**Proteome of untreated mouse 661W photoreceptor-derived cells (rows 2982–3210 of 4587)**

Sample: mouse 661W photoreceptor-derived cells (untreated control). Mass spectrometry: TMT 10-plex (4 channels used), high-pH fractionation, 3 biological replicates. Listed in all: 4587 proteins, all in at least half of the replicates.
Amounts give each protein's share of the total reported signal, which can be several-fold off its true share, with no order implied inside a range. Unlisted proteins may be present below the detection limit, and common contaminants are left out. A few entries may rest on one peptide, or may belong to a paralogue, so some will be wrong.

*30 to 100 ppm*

| symbol | name |
| --- | --- |
| Acyp2 | Acylphosphatase-2 |
| Adgrl2 | Adhesion G protein-coupled receptor L2 |
| Afg2a | ATPase family gene 2 protein homolog A |
| Ankmy2 | Ankyrin repeat and MYND domain-containing protein 2 |
| Anks1a | Ankyrin repeat and SAM domain-containing protein 1A |
| Anxa11 | Annexin A11 |
| Arhgef25 | Rho guanine nucleotide exchange factor 25 |
| Arpc1a | Actin-related protein 2/3 complex subunit 1A |
| Ascc3 | Activating signal cointegrator 1 complex subunit 3 |
| Asf1a | Histone chaperone ASF1A |
| Aspa | Aspartoacylase |
| Atg4b | Cysteine protease ATG4B |
| Atg5 | Autophagy protein 5 |
| Atp2b4 | Plasma membrane calcium-transporting ATPase 4 |
| Atp5mk | ATP synthase F(0) complex subunit k, mitochondrial |
| Bcl9l | B-cell CLL/lymphoma 9-like protein |
| Bclaf1 | Bcl-2-associated transcription factor 1 |
| Btaf1 | B-TFIID TATA-box-binding protein-associated factor 1 |
| Btd | Biotinidase |
| Bud31 | Protein BUD31 homolog |
| Calcoco1 | Calcium-binding and coiled-coil domain-containing protein 1 |
| Capn5 | Calpain-5 |
| Casp6 | Caspase-6 |
| Ccdc167 | Coiled-coil domain-containing protein 167 |
| Celf2 | CUGBP Elav-like family member 2 |
| Cfap20 | Cilia- and flagella-associated protein 20 |
| Cog1 | Conserved oligomeric Golgi complex subunit 1 |
| Ddx20 | Probable ATP-dependent RNA helicase DDX20 |
| Dnajb12 | DnaJ homolog subfamily B member 12 |
| Echdc2 | Enoyl-CoA hydratase domain-containing protein 2, mitochondrial |
| Efhd2 | EF-hand domain-containing protein D2 |
| Egfr | Epidermal growth factor receptor |
| Enah | Protein enabled homolog |
| Epn2 | Epsin-2 |
| Ergic3 | Endoplasmic reticulum-Golgi intermediate compartment protein 3 |
| Erlin2 | Erlin-2 |
| Exoc5 | Exocyst complex component 5 |
| Fads1 | Acyl-CoA (8-3)-desaturase |
| Fah | Fumarylacetoacetase |
| Fam118b | Protein FAM118B |
| Fanci | Fanconi anemia group I protein homolog |
| Fignl1 | Fidgetin-like protein 1 |
| Frg1 | Protein FRG1 |
| Gamt | Guanidinoacetate N-methyltransferase |
| Gne | Bifunctional UDP-N-acetylglucosamine 2-epimerase/N-acetylmannosamine kinase |
| Gosr2 | Golgi SNAP receptor complex member 2 |
| Gpc6 | Glypican-6 |
| Gpn1 | GPN-loop GTPase 1 |
| Gpt | Alanine aminotransferase 1 |
| Grk2 | Beta-adrenergic receptor kinase 1 |
| Gsdme | Gasdermin-E |
| Gstt3 | Glutathione S-transferase theta-3 |
| Hdhd3 | Haloacid dehalogenase-like hydrolase domain-containing protein 3 |
| Hebp1 | Heme-binding protein 1 |
| Hgh1 | Protein HGH1 homolog |
| Hnrnph2 | Heterogeneous nuclear ribonucleoprotein H2 |
| Htra2 | Serine protease HTRA2, mitochondrial |
| Igsf3 | Immunoglobulin superfamily member 3 |
| Il1rap | Interleukin-1 receptor accessory protein |
| Ints7 | Integrator complex subunit 7 |
| Kdm1a | Lysine-specific histone demethylase 1A |
| Kdsr | 3-ketodihydrosphingosine reductase |
| Klhl9 | Kelch-like protein 9 |
| Lclat1 | Lysocardiolipin acyltransferase 1 |
| Lpcat3 | Lysophospholipid acyltransferase 5 |
| Ltbp3 | Latent-transforming growth factor beta-binding protein 3 |
| Lyar | Cell growth-regulating nucleolar protein |
| Macf1 | Microtubule-actin cross-linking factor 1 |
| Mapre2 | Microtubule-associated protein RP/EB family member 2 |
| Mark2 | Serine/threonine-protein kinase MARK2 |
| Med28 | Mediator of RNA polymerase II transcription subunit 28 |
| Melk | Maternal embryonic leucine zipper kinase |
| Mindy3 | Ubiquitin carboxyl-terminal hydrolase MINDY-3 |
| Mocs2 | Molybdopterin synthase catalytic subunit |
| Mpzl1 | Myelin protein zero-like protein 1 |
| Mrpl53 | Large ribosomal subunit protein mL53 |
| Mrps27 | Small ribosomal subunit protein mS27 |
| Mrps5 | Small ribosomal subunit protein uS5m |
| Mrps6 | Small ribosomal subunit protein bS6m |
| Msln | Mesothelin |
| Naaa | N-acylethanolamine-hydrolyzing acid amidase |
| Ncald | Neurocalcin-delta |
| Ncam1 | Neural cell adhesion molecule 1 |
| Ndufs7 | NADH dehydrogenase [ubiquinone] iron-sulfur protein 7, mitochondrial |
| Nelfcd | Negative elongation factor D |
| Ntmt1 | N-terminal Xaa-Pro-Lys N-methyltransferase 1 |
| Paf1 | RNA polymerase II-associated factor 1 homolog |
| Paip2b | Polyadenylate-binding protein-interacting protein 2B |
| Parp4 | Protein mono-ADP-ribosyltransferase PARP4 |
| Pcdh17 | Protocadherin 17 |
| Pcdh19 | Protocadherin-19 |
| Plekhf1 | Pleckstrin homology domain-containing family F member 1 |
| Plin4 | Perilipin-4 |
| Plxna3 | Plexin-A3 |
| Pnpla6 | Patatin-like phospholipase domain-containing protein 6 |
| Poglut2 | Protein O-glucosyltransferase 2 |
| Pon2 | Serum paraoxonase/arylesterase 2 |
| Pop1 | Processing of 1, ribonuclease P/MRP family, (S. cerevisiae) |
| Ppp1r11 | E3 ubiquitin-protein ligase PPP1R11 |
| Ppp4r1 | Serine/threonine-protein phosphatase 4 regulatory subunit 1 |
| Prkab1 | 5'-AMP-activated protein kinase subunit beta-1 |
| Ptgr3 | Prostaglandin reductase-3 |
| Pum1 | Pumilio homolog 1 |
| Rab13 | Ras-related protein Rab-13 |
| Rab4b | Ras-related protein Rab-4B |
| Rabggta | Geranylgeranyl transferase type-2 subunit alpha |
| Rabggtb | Geranylgeranyl transferase type-2 subunit beta |
| Rbfox2 | RNA binding protein fox-1 homolog 2 |
| Rbm22 | Pre-mRNA-splicing factor RBM22 |
| Rela | Transcription factor p65 |
| Rnf214 | RING finger protein 214 |
| Rnf40 | E3 ubiquitin-protein ligase BRE1B |
| Rpl37a | Large ribosomal subunit protein eL43 |
| Rpp30 | Ribonuclease P protein subunit p30 |
| Rps27l | Small ribosomal subunit protein eS27-like |
| Rps6ka1 | Ribosomal protein S6 kinase alpha-1 |
| Rps6ka4 | Ribosomal protein S6 kinase alpha-4 |
| Sars2 | Serine--tRNA ligase, mitochondrial |
| Scarb1 | Scavenger receptor class B member 1 |
| Scarb2 | Lysosome membrane protein 2 |
| Sel1l | Protein sel-1 homolog 1 |
| Slc25a13 | Electrogenic aspartate/glutamate antiporter SLC25A13, mitochondrial |
| Smarcc1 | SWI/SNF complex subunit SMARCC1 |
| Sms | Spermine synthase |
| Smyd5 | Protein-lysine N-trimethyltransferase SMYD5 |
| Snrpa1 | U2 small nuclear ribonucleoprotein A' |
| Snrpd3 | Small nuclear ribonucleoprotein Sm D3 |
| Snrpg | Small nuclear ribonucleoprotein G |
| Spcs3 | Signal peptidase complex subunit 3 |
| Srsf6 | Serine/arginine-rich splicing factor 6 |
| Stn1 | CST complex subunit STN1 |
| Tanc1 | Protein TANC1 |
| Tbk1 | Serine/threonine-protein kinase TBK1 |
| Tex264 | Testis-expressed protein 264 homolog |
| Tgfb1i1 | Transforming growth factor beta-1-induced transcript 1 protein |
| Tgm2 | Protein-glutamine gamma-glutamyltransferase 2 |
| Thg1l | Probable tRNA(His) guanylyltransferase |
| Tial1 | Nucleolysin TIAR |
| Trappc5 | Trafficking protein particle complex subunit 5 |
| Tsc2 | Tuberin |
| Usp39 | Ubiquitin carboxyl-terminal hydrolase 39 |
| Vipas39 | Spermatogenesis-defective protein 39 homolog |
| Wdr37 | WD repeat-containing protein 37 |
| Wdr45b | WD repeat domain phosphoinositide-interacting protein 3 |
| Zfp36l2 | mRNA decay activator protein ZFP36L2 |

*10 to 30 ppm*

| symbol | description |
| --- | --- |
| Afdn | Afadin |
| Ap1s2 | AP complex subunit sigma |
| Apoo | MICOS complex subunit Mic26 |
| Apool | MICOS complex subunit Mic27 |
| Arl2bp | ADP-ribosylation factor-like protein 2-binding protein |
| Atp6v0a1 | V-type proton ATPase 116 kDa subunit a 1 |
| Atrx | Transcriptional regulator ATRX |
| Bcr | Breakpoint cluster region protein |
| Bet1l | BET1-like protein |
| Bles03 | UPF0696 protein C11orf68 homolog |
| Ccnk | Cyclin-K |
| Cd74 | H-2 class II histocompatibility antigen gamma chain |
| Cnot2 | CCR4-NOT transcription complex subunit 2 |
| Cog6 | Conserved oligomeric Golgi complex subunit 6 |
| Col4a1 | Collagen alpha-1(IV) chain |
| Cwf19l1 | CWF19-like protein 1 |
| Dguok | Deoxyguanosine kinase, mitochondrial |
| Dhx29 | ATP-dependent RNA helicase DHX29 |
| Dnajc1 | DnaJ homolog subfamily C member 1 |
| Dpp8 | Dipeptidyl peptidase 8 |
| Dusp3 | Dual specificity protein phosphatase 3 |
| Emc3 | ER membrane protein complex subunit 3 |
| Enoph1 | Enolase-phosphatase E1 |
| Epb41l3 | Band 4.1-like protein 3 |
| Exosc5 | Exosome complex component RRP46 |
| Fbxo3 | F-box only protein 3 |
| Fmnl2 | Formin-like protein 2 |
| Gmpr2 | GMP reductase 2 |
| Heatr5b | HEAT repeat-containing protein 5B |
| Ifi35 | Interferon-induced 35 kDa protein homolog |
| Ift122 | Intraflagellar transport protein 122 homolog |
| Ift74 | Intraflagellar transport protein 74 homolog |
| Ilvbl | 2-hydroxyacyl-CoA lyase 2 |
| Itm2b | Integral membrane protein 2B |
| Jagn1 | Protein jagunal homolog 1 |
| Jmjd6 | Bifunctional arginine demethylase and lysyl-hydroxylase JMJD6 |
| Kifbp | KIF-binding protein |
| Lrrfip2 | Leucine-rich repeat flightless-interacting protein 2 |
| Med12 | Mediator of RNA polymerase II transcription subunit 12 |
| Med23 | Mediator of RNA polymerase II transcription subunit 23 |
| Mrpl3 | Large ribosomal subunit protein uL3m |
| Mrpl46 | Large ribosomal subunit protein mL46 |
| Nbas | Neuroblastoma-amplified sequence |
| Nelfe | Negative elongation factor E |
| Notch2 | Neurogenic locus notch homolog protein 2 |
| Nup58 | Nucleoporin p58/p45 |
| Nup98 | Nuclear pore complex protein Nup98-Nup96 |
| Ogfod1 | Prolyl 3-hydroxylase OGFOD1 |
| Oscp1 | Protein OSCP1 |
| Paip2 | Polyadenylate-binding protein-interacting protein 2 |
| Patl1 | Protein PAT1 homolog 1 |
| Pcyox1l | Prenylcysteine oxidase 1-like |
| Phf5a | PHD finger-like domain-containing protein 5A |
| Ppfia1 | Ppfia1 protein |
| Ppp4r2 | Serine/threonine-protein phosphatase 4 regulatory subunit 2 |
| Preb | Guanine nucleotide-exchange factor SEC12 |
| Psmf1 | Proteasome inhibitor PI31 subunit |
| Ptpn9 | Tyrosine-protein phosphatase non-receptor type 9 |
| Q9CYI0 | Protein Njmu-R1 |
| Q9D7E4 | UPF0449 protein C19orf25 homolog |
| Rbms2 | RNA-binding motif, single-stranded-interacting protein 2 |
| Rel | Proto-oncogene c-Rel |
| Riok2 | Serine/threonine-protein kinase RIO2 |
| Rtf2 | Replication termination factor 2 |
| Sik3 | Serine/threonine-protein kinase SIK3 |
| Slc44a2 | Choline transporter-like protein 2 |
| Smad2 | Mothers against decapentaplegic homolog 2 |
| Snrpe | Small nuclear ribonucleoprotein E |
| Snrpn | Small nuclear ribonucleoprotein-associated protein N |
| Snta1 | Alpha-1-syntrophin |
| Stard13 | StAR-related lipid transfer protein 13 |
| Tapt1 | Transmembrane anterior posterior transformation protein 1 |
| Tbc1d10a | TBC1 domain family member 10A |
| Tbl2 | Transducin beta-like protein 2 |
| Timm17b | Mitochondrial import inner membrane translocase subunit Tim17-B |
| Tipin | TIMELESS-interacting protein |
| Tmem165 | Putative divalent cation/proton antiporter TMEM165 |
| Tnrc6b | Trinucleotide repeat-containing gene 6B protein |
| Uggt2 | UDP-glucose glycoprotein glucosyltransferase 2 |
| Vps11 | Vacuolar protein sorting-associated protein 11 homolog |
| Vps4a | Vacuolar protein sorting-associated protein 4A |
| Wbp4 | WW domain-binding protein 4 |
| Wdr82 | WD repeat-containing protein 82 |
| Zftraf1 | Zinc finger TRAF-type-containing protein 1 |